Ixodes ricinus A0A131XZ18, ATP synthase subunit beta

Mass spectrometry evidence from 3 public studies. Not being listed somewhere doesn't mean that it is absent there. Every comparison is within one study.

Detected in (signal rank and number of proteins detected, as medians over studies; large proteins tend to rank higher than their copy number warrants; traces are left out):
  midgut: rank 46 of 620 (2 studies, 7 to 85)
  hemocytes: rank 88 of 220 (1 study)

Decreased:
  6 days after detachment vs unfed — midgut of adult female Ixodes ricinus ticks — 1.9× (n=3)